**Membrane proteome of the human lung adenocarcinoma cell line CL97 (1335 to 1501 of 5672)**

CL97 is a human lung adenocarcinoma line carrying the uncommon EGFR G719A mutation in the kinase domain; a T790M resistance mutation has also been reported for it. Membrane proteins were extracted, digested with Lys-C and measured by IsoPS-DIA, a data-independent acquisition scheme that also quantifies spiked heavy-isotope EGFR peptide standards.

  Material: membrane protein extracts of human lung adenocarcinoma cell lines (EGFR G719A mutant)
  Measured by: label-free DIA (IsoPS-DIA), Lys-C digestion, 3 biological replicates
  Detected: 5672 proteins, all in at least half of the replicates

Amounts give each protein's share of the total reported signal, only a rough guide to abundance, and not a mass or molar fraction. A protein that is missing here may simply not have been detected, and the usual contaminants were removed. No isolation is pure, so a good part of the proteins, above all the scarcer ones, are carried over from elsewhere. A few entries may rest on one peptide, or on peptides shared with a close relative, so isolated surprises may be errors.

  DDX1 (ATP-dependent RNA helicase DDX1) [88 ppm, annotated in: nucleus and cytoplasm]
  PVR (Poliovirus receptor) [88 ppm, annotated in: cell membrane and secreted]
  SPTLC2 (Serine palmitoyltransferase 2) [88 ppm, annotated in: endoplasmic reticulum]
  CAPN1 (Calpain-1 catalytic subunit) [88 ppm, annotated in: cytoplasm and cell membrane]
  GNA12 (Guanine nucleotide-binding protein subunit alpha-12) [88 ppm, annotated in: cell membrane and lateral cell membrane]
  VARS1 (Valine--tRNA ligase) [88 ppm]
  RAB3GAP2 (Rab3 GTPase-activating protein non-catalytic subunit) [88 ppm, annotated in: cytoplasm and endoplasmic reticulum]
  VRK2 (Serine/threonine-protein kinase VRK2) [87 ppm, annotated in: cytoplasm and endoplasmic reticulum]
  DEK (Protein DEK) [87 ppm, annotated in: nucleus]
  YWHAQ (14-3-3 protein theta) [87 ppm, annotated in: cytoplasm]
  MARK3 (MAP/microtubule affinity-regulating kinase 3) [87 ppm, annotated in: cell membrane and cell projection]
  HMOX1 (Heme oxygenase 1) [87 ppm, annotated in: endoplasmic reticulum]
  CYB561A3 (Lysosomal membrane ascorbate-dependent ferrireductase CYB561A3) [87 ppm, annotated in: late endosome membrane and lysosome]
  LAMTOR2 (Ragulator complex protein LAMTOR2) [87 ppm, annotated in: late endosome membrane and lysosome]
  PSENEN (Gamma-secretase subunit PEN-2) [87 ppm, annotated in: endoplasmic reticulum and Golgi]
  LRRC8E (Volume-regulated anion channel subunit LRRC8E) [87 ppm, annotated in: cell membrane and endoplasmic reticulum]
  CMTM6 (CKLF-like MARVEL transmembrane domain-containing protein 6) [87 ppm, annotated in: cell membrane and early endosome membrane]
  PAM16 (Mitochondrial import inner membrane translocase subunit TIM16) [87 ppm, annotated in: mitochondrion]
  HMGCL (Hydroxymethylglutaryl-CoA lyase, mitochondrial) [87 ppm, annotated in: mitochondrion and peroxisome]
  RUVBL1 (RuvB-like 1) [87 ppm, annotated in: nucleus and nucleoplasm]
  ALYREF (THO complex subunit 4) [87 ppm, annotated in: nucleus and cytoplasm]
  MIA2 (Melanoma inhibitory activity protein 2) [87 ppm, annotated in: endoplasmic reticulum]
  UTRN (Utrophin) [87 ppm, annotated in: postsynaptic cell membrane and cytoplasm]
  SEPTIN10 (Septin-10) [87 ppm, annotated in: cytoplasm and cytoskeleton]
  AKR1C2 (Aldo-keto reductase family 1 member C2) [87 ppm, annotated in: cytoplasm and cytosol]
  RPS12 (Small ribosomal subunit protein eS12) [86 ppm, annotated in: cytoplasm and nucleus]
  TPST2 (Protein-tyrosine sulfotransferase 2) [86 ppm, annotated in: Golgi]
  SPECC1 (Cytospin-B) [86 ppm, annotated in: nucleus and membrane]
  SLC38A1 (Sodium-coupled neutral amino acid symporter 1) [86 ppm, annotated in: cell membrane]
  ATP2A3 (Sarcoplasmic/endoplasmic reticulum calcium ATPase 3) [86 ppm, annotated in: nucleus and endoplasmic reticulum]
  PDHX (Pyruvate dehydrogenase protein X component, mitochondrial) [86 ppm, annotated in: mitochondrion]
  PNKD (Probable thioesterase PNKD) [86 ppm, annotated in: cell membrane and mitochondrion]
  IMPA2 (Inositol monophosphatase 2) [86 ppm, annotated in: cytoplasm]
  DPAGT1 (UDP-N-acetylglucosamine--dolichyl-phosphate N-acetylglucosaminephosphotransferase) [86 ppm, annotated in: endoplasmic reticulum]
  LEMD2 (LEM domain-containing protein 2) [86 ppm, annotated in: nucleus and cytoplasm]
  SLC2A8 (Solute carrier family 2, facilitated glucose transporter member 8) [85 ppm, annotated in: cell membrane and cytoplasmic vesicle membrane]
  USP24 (Ubiquitin carboxyl-terminal hydrolase 24) [85 ppm]
  IL13RA1 (Interleukin-13 receptor subunit alpha-1) [85 ppm, annotated in: membrane]
  ATP2C1 (Calcium-transporting ATPase type 2C member 1) [85 ppm, annotated in: Golgi]
  DNAJC10 (DnaJ homolog subfamily C member 10) [85 ppm, annotated in: endoplasmic reticulum]
  RFT1 (Man(5)GlcNAc(2)-PP-dolichol translocation protein RFT1) [85 ppm, annotated in: endoplasmic reticulum]
  DAD1 (Dolichyl-diphosphooligosaccharide--protein glycosyltransferase subunit DAD1) [85 ppm, annotated in: endoplasmic reticulum]
  PTDSS2 (Phosphatidylserine synthase 2) [85 ppm, annotated in: endoplasmic reticulum]
  DIPK1A (Divergent protein kinase domain 1A) [85 ppm, annotated in: endoplasmic reticulum]
  MRPL22 (Large ribosomal subunit protein uL22m) [84 ppm, annotated in: mitochondrion]
  BAIAP2L1 (BAR/IMD domain-containing adapter protein 2-like 1) [84 ppm, annotated in: cytoplasm and cytoskeleton]
  SYPL1 (Synaptophysin-like protein 1) [84 ppm, annotated in: cytoplasmic vesicle membrane and melanosome]
  ATP13A3 (Polyamine-transporting ATPase 13A3) [84 ppm, annotated in: recycling endosome membrane and early endosome membrane]
  ARPC3 (Actin-related protein 2/3 complex subunit 3) [84 ppm, annotated in: cytoplasm and cytoskeleton]
  VKORC1L1 (Vitamin K epoxide reductase complex subunit 1-like protein 1) [84 ppm, annotated in: endoplasmic reticulum]
  MTX1 (Metaxin-1) [84 ppm, annotated in: membrane and mitochondrion]
  F2R (Proteinase-activated receptor 1) [84 ppm, annotated in: cell membrane]
  QSOX1 (Sulfhydryl oxidase 1) [84 ppm, annotated in: Golgi and secreted]
  FKBP11 (Peptidyl-prolyl cis-trans isomerase FKBP11) [84 ppm, annotated in: membrane]
  DDX21 (Nucleolar RNA helicase 2) [84 ppm, annotated in: nucleus and nucleolus]
  SRP54 (Signal recognition particle subunit SRP54) [84 ppm, annotated in: nucleus and cytoplasm]
  ERO1A (ERO1-like protein alpha) [84 ppm, annotated in: endoplasmic reticulum and Golgi]
  SMIM20 (Small integral membrane protein 20) [84 ppm, annotated in: mitochondrion and secreted]
  MACF1 (Microtubule-actin cross-linking factor 1, isoforms 1/2/3/4/5) [84 ppm, annotated in: cytoplasm and cytoskeleton]
  SBDS (Ribosome maturation protein SBDS) [84 ppm, annotated in: cytoplasm and nucleus]
  ACAD9 (Complex I assembly factor ACAD9, mitochondrial) [83 ppm, annotated in: mitochondrion]
  SNTB2 (Beta-2-syntrophin) [83 ppm, annotated in: membrane and cytoplasmic vesicle]
  RTCB (RNA-splicing ligase RtcB homolog) [83 ppm, annotated in: nucleus and cytoplasm]
  CSF1 (Macrophage colony-stimulating factor 1) [83 ppm, annotated in: cell membrane and secreted]
  NDUFS3 (NADH dehydrogenase [ubiquinone] iron-sulfur protein 3, mitochondrial) [83 ppm, annotated in: mitochondrion]
  ATP11B (Phospholipid-transporting ATPase IF) [83 ppm, annotated in: recycling endosome membrane and early endosome]
  STX8 (Syntaxin-8) [83 ppm, annotated in: membrane]
  SFXN3 (Sideroflexin-3) [83 ppm, annotated in: mitochondrion]
  AP2A1 (AP-2 complex subunit alpha-1) [83 ppm, annotated in: cell membrane and membrane]
  SLFN5 (Schlafen family member 5) [83 ppm]
  CDS1 (Phosphatidate cytidylyltransferase 1) [83 ppm, annotated in: endoplasmic reticulum]
  FAM210A (Protein FAM210A) [82 ppm, annotated in: membrane and mitochondrion]
  DNAJA3 (DnaJ homolog subfamily A member 3, mitochondrial) [82 ppm, annotated in: mitochondrion and cytoplasm]
  EIF3I (Eukaryotic translation initiation factor 3 subunit I) [82 ppm, annotated in: cytoplasm]
  SLC41A3 (Solute carrier family 41 member 3) [82 ppm, annotated in: mitochondrion]
  NDUFA6 (NADH dehydrogenase [ubiquinone] 1 alpha subcomplex subunit 6) [82 ppm, annotated in: mitochondrion]
  ST6GAL1 (Beta-galactoside alpha-2,6-sialyltransferase 1) [82 ppm, annotated in: Golgi and secreted]
  INPP5A (Inositol polyphosphate-5-phosphatase A) [82 ppm, annotated in: cell membrane and cell projection]
  DCBLD2 (Discoidin, CUB and LCCL domain-containing protein 2) [82 ppm, annotated in: membrane]
  TUBB2A/TUBB2B (Tubulin beta-2A chain) [82 ppm, annotated in: cytoplasm and cytoskeleton]
  FUT8 (Alpha-(1,6)-fucosyltransferase) [82 ppm, annotated in: Golgi]
  ICMT (Protein-S-isoprenylcysteine O-methyltransferase) [81 ppm, annotated in: endoplasmic reticulum]
  PGAP2 (Acyltransferase PGAP2) [81 ppm, annotated in: Golgi]
  TMEM181 (Transmembrane protein 181) [81 ppm, annotated in: membrane]
  RAB4A (Ras-related protein Rab-4A) [81 ppm, annotated in: membrane and cytoplasm]
  DDX27 (Probable ATP-dependent RNA helicase DDX27) [81 ppm, annotated in: nucleus and nucleolus]
  MANEA (Glycoprotein endo-alpha-1,2-mannosidase) [81 ppm, annotated in: Golgi]
  FLVCR2 (Choline/ethanolamine transporter FLVCR2) [81 ppm, annotated in: cell membrane and mitochondrion]
  SRP72 (Signal recognition particle subunit SRP72) [81 ppm, annotated in: cytoplasm and endoplasmic reticulum]
  OGDH (2-oxoglutarate dehydrogenase complex component E1) [81 ppm, annotated in: mitochondrion and nucleus]
  FKBP9 (Peptidyl-prolyl cis-trans isomerase FKBP9) [81 ppm, annotated in: endoplasmic reticulum]
  RAB33B (Ras-related protein Rab-33B) [81 ppm, annotated in: Golgi and preautophagosomal structure membrane]
  SUCLG2 (Succinate--CoA ligase [GDP-forming] subunit beta, mitochondrial) [81 ppm, annotated in: mitochondrion]
  MACO1 (Macoilin) [80 ppm, annotated in: nucleus and cell projection]
  PRKACA (cAMP-dependent protein kinase catalytic subunit alpha) [80 ppm, annotated in: cytoplasm and cell membrane]
  INF2 (Inverted formin-2) [80 ppm, annotated in: cytoplasm and perinuclear region]
  FBXO16 (F-box only protein 16) [80 ppm]
  PPIF (Peptidyl-prolyl cis-trans isomerase F, mitochondrial) [80 ppm, annotated in: mitochondrion]
  ARHGEF2 (Rho guanine nucleotide exchange factor 2) [80 ppm, annotated in: cytoplasm and cytoskeleton]
  DNAJC15 (DnaJ homolog subfamily C member 15) [80 ppm, annotated in: mitochondrion]
  DAB2 (Disabled homolog 2) [80 ppm, annotated in: cytoplasm and cytoplasmic vesicle]
  DNAJC16 (DnaJ homolog subfamily C member 16) [80 ppm, annotated in: endoplasmic reticulum]
  MAD2L2 (Mitotic spindle assembly checkpoint protein MAD2B) [80 ppm, annotated in: nucleus and cytoplasm]
  PERP (p53 apoptosis effector related to PMP-22) [80 ppm, annotated in: cell junction and desmosome]
  ATP6V1E1 (V-type proton ATPase subunit E 1) [80 ppm, annotated in: apical cell membrane and cytoplasmic vesicle]
  PSMA2 (Proteasome subunit alpha type-2) [80 ppm, annotated in: cytoplasm and nucleus]
  GPAT3 (Glycerol-3-phosphate acyltransferase 3) [80 ppm, annotated in: endoplasmic reticulum]
  PTGR1 (Prostaglandin reductase 1) [80 ppm, annotated in: cytoplasm]
  LSS (Lanosterol synthase) [80 ppm, annotated in: endoplasmic reticulum]
  HSD17B6 (17-beta-hydroxysteroid dehydrogenase type 6) [79 ppm, annotated in: microsome membrane and early endosome membrane]
  AGPAT2 (1-acyl-sn-glycerol-3-phosphate acyltransferase beta) [79 ppm, annotated in: endoplasmic reticulum]
  SLC30A5 (Proton-coupled zinc antiporter SLC30A5) [79 ppm, annotated in: Golgi and cytoplasmic vesicle]
  PALM (Paralemmin-1) [79 ppm, annotated in: cell membrane and cell projection]
  BUB3 (Mitotic checkpoint protein BUB3) [79 ppm, annotated in: nucleus and chromosome]
  UBE2N/UBE2NL (Ubiquitin-conjugating enzyme E2 N) [79 ppm, annotated in: nucleus and cytoplasm]
  AQP11 (Aquaporin-11) [79 ppm, annotated in: endoplasmic reticulum and cytoplasmic vesicle membrane]
  RPL7L1 (Ribosomal protein uL30-like) [79 ppm]
  NDUFA10 (NADH dehydrogenase [ubiquinone] 1 alpha subcomplex subunit 10, mitochondrial) [79 ppm, annotated in: mitochondrion]
  LGALS3BP (Galectin-3-binding protein) [79 ppm, annotated in: secreted and extracellular space]
  OXA1L (Mitochondrial inner membrane protein OXA1L) [79 ppm, annotated in: mitochondrion]
  FIS1 (Mitochondrial fission 1 protein) [79 ppm, annotated in: mitochondrion and peroxisome]
  MYH16 (Putative uncharacterized protein MYH16) [79 ppm]
  PSMA5 (Proteasome subunit alpha type-5) [79 ppm, annotated in: cytoplasm and nucleus]
  PFKL (ATP-dependent 6-phosphofructokinase, liver type) [79 ppm, annotated in: cytoplasm]
  BANF1 (Barrier-to-autointegration factor) [79 ppm, annotated in: nucleus and chromosome]
  TMEM237 (Transmembrane protein 237) [79 ppm, annotated in: membrane and cell projection]
  DHRS3 (Short-chain dehydrogenase/reductase 3) [78 ppm, annotated in: membrane]
  PIGT (GPI-anchor transamidase component PIGT) [78 ppm, annotated in: endoplasmic reticulum]
  SRRT (Serrate RNA effector molecule homolog) [78 ppm, annotated in: nucleus and nucleoplasm]
  B4GALT4 (Beta-1,4-galactosyltransferase 4) [78 ppm, annotated in: Golgi and secreted]
  SCYL1 (N-terminal kinase-like protein) [78 ppm, annotated in: cytoplasm and cytoskeleton]
  ZDHHC17 (Palmitoyltransferase ZDHHC17) [78 ppm, annotated in: Golgi and cytoplasmic vesicle membrane]
  RNF139 (E3 ubiquitin-protein ligase RNF139) [78 ppm, annotated in: endoplasmic reticulum]
  MBOAT1 (Membrane-bound glycerophospholipid O-acyltransferase 1) [78 ppm, annotated in: endoplasmic reticulum]
  UQCC2 (Ubiquinol-cytochrome c reductase complex assembly factor 2) [78 ppm, annotated in: mitochondrion]
  YWHAG (14-3-3 protein gamma) [78 ppm, annotated in: cytoplasm and cytosol]
  TGFBI (Transforming growth factor-beta-induced protein ig-h3) [78 ppm, annotated in: secreted and extracellular space]
  EPB41L3 (Band 4.1-like protein 3) [78 ppm, annotated in: cytoplasm and cytoskeleton]
  ADAM15 (Disintegrin and metalloproteinase domain-containing protein 15) [78 ppm, annotated in: endomembrane system and cell junction]
  ALG12 (Dol-P-Man:Man(7)GlcNAc(2)-PP-Dol alpha-1,6-mannosyltransferase) [77 ppm, annotated in: endoplasmic reticulum]
  SLC39A7 (Zinc transporter SLC39A7) [77 ppm, annotated in: endoplasmic reticulum and Golgi]
  DAP3 (Small ribosomal subunit protein mS29) [77 ppm, annotated in: mitochondrion]
  PLD1 (Phospholipase D1) [77 ppm, annotated in: cytoplasm and perinuclear region]
  DAGLA (Diacylglycerol lipase-alpha) [77 ppm, annotated in: cell membrane and postsynaptic density membrane]
  RGS17 (Regulator of G-protein signaling 17) [77 ppm, annotated in: membrane and synapse]
  STX7 (Syntaxin-7) [77 ppm, annotated in: early endosome membrane]
  POLR2L (DNA-directed RNA polymerases I, II, and III subunit RPABC5) [77 ppm, annotated in: nucleus and nucleolus]
  PDLIM7 (PDZ and LIM domain protein 7) [77 ppm, annotated in: cytoplasm and cytoskeleton]
  ODR4 (Protein odr-4 homolog) [77 ppm, annotated in: membrane]
  DBNL (Drebrin-like protein) [77 ppm, annotated in: cytoplasm and cytoskeleton]
  DSE (Dermatan-sulfate epimerase) [77 ppm, annotated in: endoplasmic reticulum and Golgi]
  ADGRF1 (Adhesion G-protein coupled receptor F1) [77 ppm, annotated in: cell membrane and secreted]
  COX7A2L (Cytochrome c oxidase subunit 7A2-like, mitochondrial) [77 ppm, annotated in: mitochondrion]
  FMO5 (Flavin-containing monooxygenase 5) [77 ppm, annotated in: microsome membrane and endoplasmic reticulum]
  EIF4G2 (Eukaryotic translation initiation factor 4 gamma 2) [77 ppm]
  STXBP2 (Syntaxin-binding protein 2) [77 ppm]
  NOP58 (Nucleolar protein 58) [77 ppm, annotated in: nucleus and nucleolus]
  SLC25A19 (Mitochondrial thiamine pyrophosphate carrier) [77 ppm, annotated in: mitochondrion]
  FRS2 (Fibroblast growth factor receptor substrate 2) [77 ppm, annotated in: endomembrane system]
  SLC39A3 (Zinc transporter ZIP3) [77 ppm, annotated in: cell membrane and apical cell membrane]
  TMEM51 (Transmembrane protein 51) [77 ppm, annotated in: membrane]
  ELMOD2 (ELMO domain-containing protein 2) [77 ppm]
  EPHX4 (Epoxide hydrolase 4) [77 ppm, annotated in: membrane]
  DOCK11 (Dedicator of cytokinesis protein 11) [76 ppm]
  RHOT1 (Mitochondrial Rho GTPase 1) [76 ppm, annotated in: mitochondrion]
  ANXA11 (Annexin A11) [76 ppm, annotated in: cytoplasm and melanosome]
  TNIP1 (TNFAIP3-interacting protein 1) [76 ppm, annotated in: cytoplasm and nucleus]